PAX8 – Paired box protein Pax-8 in Homo sapiens

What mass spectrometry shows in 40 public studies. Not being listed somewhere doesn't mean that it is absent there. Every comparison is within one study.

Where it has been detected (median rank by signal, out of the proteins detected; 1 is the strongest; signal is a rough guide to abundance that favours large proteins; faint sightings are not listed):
OVCAR-3 cells  no. 1000 of 7300 (3 studies, 820 to 1400)
JHOC-5 cells  no. 1100 of 6900 (2 studies, 1000 to 1100)
IGROV1 cells  no. 1000 of 5200 (1 study)
NIH:OVCAR-3 cells  no. 1300 of 4900 (1 study)
HMC3 cells  no. 1800 of 8100 (2 studies, 1600 to 2000)
SKOV3-IP1 cells  no. 1600 of 6300 (1 study)
KURAMOCHI cells  no. 1600 of 5100 (1 study)
low-grade serous ovarian carcinoma cell lines  no. 1700 of 5500 (1 study)
RMG-1 cells  no. 1200 of 2500 (1 study)
kidney organoids  no. 1600 of 3500 (1 study)
ovarian carcinoma  no. 1800 of 4400 (1 study)
Ishikawa cells  no. 2000 of 5400 (2 studies, 1700 to 2400)
CaOV3 cells  no. 2200 of 5000 (1 study)
podocytes  no. 1700 of 2900 (1 study)
HK-2 cells (Homo sapiens with Severe acute respiratory syndrome coronavirus 2)  no. 2100 of 4300 (1 study)
HK-2 cells  no. 2200 of 4600 (2 studies, 1900 to 2500)
OVSAHO cells  no. 2300 of 5000 (1 study)
SK-OV-3 cells  no. 2000 of 3900 (3 studies, 1200 to 2500)
kidney  no. 2600 of 6400 (1 study)
T24 cells  no. 3000 of 7700 (2 studies, 2600 to 3500)
breast  no. 2800 of 5900 (1 study)
RPTEC/TERT1 cells  no. 2500 of 4000 (1 study)
ovarian tumor  no. 3800 of 8100 (2 studies, 2600 to 5000)
renal proximal tubular epithelial cells (Homo sapiens with BK polyomavirus)  no. 3700 of 7500 (1 study)
renal proximal tubular epithelial cells  no. 3700 of 7500 (1 study)
ovarian clear cell carcinoma cells  no. 3500 of 6100 (1 study)
A-498 cells  no. 3900 of 7400 (1 study)
PEO1 cells  no. 3600 of 6300 (1 study)
proximal tubular epithelial cells  no. 3900 of 6400 (1 study)
HUVEC-CS cells  no. 3800 of 5900 (1 study)
kidney tubular epithelial cells  no. 5500 of 9200 (1 study)

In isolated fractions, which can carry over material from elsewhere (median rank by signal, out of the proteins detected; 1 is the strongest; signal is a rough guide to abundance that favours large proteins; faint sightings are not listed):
kidney organoids, cellular fraction  no. 1100 of 4100 (1 study)

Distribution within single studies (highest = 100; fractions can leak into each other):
ovary cancer cell lines 100, endometrium cancer cell lines 73, kidney cancer cell lines 20, thyroid cancer cells 10, down to pleura cancer cell lines 3
CAL-51 cells 100, HCC1143 cells 41, HCC38 cells 35, SUM149PT cells 32, down to T47D cells 28
JHOC-5 cells 100, IGROV1 cells 96, NIH:OVCAR-3 cells 73, KURAMOCHI cells 62, down to SK-OV-3 cells 32

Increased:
human A549 lung adenocarcinoma cells; bleomycin (60 ug/mL, 72 h) vs DMSO control: 1.6× (n=5)
human epithelial ovarian cancer cells; re-adherent cells vs spheroids: 1.3× (n=3)

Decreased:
human A1847 ovarian cancer cells; dBET6-resistant vs parental: quantified only in parental (n=4)
human A1847 ovarian cancer cells; thalidomide-degrader-resistant vs parental: quantified only in parental (n=4)
human high-grade serous ovarian cancer cells; BCL2 inhibitor (72 h) vs DMSO: 2.4× (n=3)
human OVCAR3 ovarian cancer cells; wheldone (1 µM, 24 h) vs DMSO: 1.5× (n=3)
human SKOV3-IP1 ovarian cancer cells; 500 nM decitabine vs untreated: 3.6× (n=3)

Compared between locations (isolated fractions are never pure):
laser-microdissected epithelial cells from human fallopian tube lesions and high-grade serous carcinoma; FOXJ1-positive vs FOXJ1-negative epithelium: 3.5× lower (n=25)
Homo sapiens; KURAMOCHI vs OVSAHO cells: 1.7× higher (n=6)
Homo sapiens; KURAMOCHI vs CAOV3 cells: 1.6× higher (n=6)

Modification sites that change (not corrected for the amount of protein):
S217 phosphorylation (Q06710): human ML-1 cells; 10% serum (10 min) vs untreated: 11× lower (n=4)
S290 phosphorylation (Q06710): human ML-1 cells; 10% serum (10 min) vs untreated: 5.1× higher (n=4)
S303 phosphorylation (Q06710): human ACHN kidney cancer cells with RICTOR shRNA vs human ACHN kidney cancer cells with scrambled shRNA; RICTOR shRNA vs scrambled shRNA, both not irradiated: 3.8× higher (n=4)
S303 phosphorylation (Q06710): human ML-1 cells; 10% serum (10 min) vs untreated: 1.6× higher (n=4)
T279 phosphorylation (Q06710): human ML-1 cells; 10% serum (10 min) vs untreated: 1.8× higher (n=4)